Chlamydomonas reinhardtii CHLRE_09g405850v5 (NADH dehydrogenase subunit 7)

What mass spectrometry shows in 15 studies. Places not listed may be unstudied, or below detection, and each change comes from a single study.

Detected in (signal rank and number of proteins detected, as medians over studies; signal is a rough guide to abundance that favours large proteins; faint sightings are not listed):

- cultured cells [no. 640 of 2600 (12 studies, middle half 490 to 730)]

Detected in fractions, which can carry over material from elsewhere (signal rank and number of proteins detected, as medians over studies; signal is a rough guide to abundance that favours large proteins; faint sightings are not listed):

- cultured cells, membranes [no. 130 of 1800 (1 study)]
- cultured cells, thylakoid membranes [no. 150 of 1300 (1 study)]
- cultured cells, thylakoids [no. 330 of 2200 (1 study)]